Tb927.11.11460, Mitochondrial import receptor subunit ATOM69, Trypanosoma brucei

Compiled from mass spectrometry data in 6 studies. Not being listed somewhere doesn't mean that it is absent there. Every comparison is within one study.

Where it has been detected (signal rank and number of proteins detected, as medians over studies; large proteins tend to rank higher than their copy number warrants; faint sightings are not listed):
  bloodstream form | #640 of 3900 (1 study)
  cultured cells | #660 of 3700 (4 studies, 210 to 910)

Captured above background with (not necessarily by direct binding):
  streptavidin pull-downs of biotinylated proteins from Trypanosoma brucei bloodstream-form cells | PABP1-TurboID pull-down vs untagged wild-type control | quantified only in PABP1 bait (n=3)